Alanyl-tRNA synthetase (AARS), Chlorocebus sabaeus [A0A0D9QWS4]

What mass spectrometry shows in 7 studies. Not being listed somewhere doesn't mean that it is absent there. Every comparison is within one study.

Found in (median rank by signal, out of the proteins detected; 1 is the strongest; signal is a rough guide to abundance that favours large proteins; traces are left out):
- Vero E6 cells (Chlorocebus sabaeus with Severe acute respiratory syndrome coronavirus 2): no. 240 of 2900 (6 studies, 180 to 680)
- Vero E6 cells: no. 380 of 5100 (2 studies, 140 to 620)
- COS-7 cells: no. 630 of 7900 (1 study)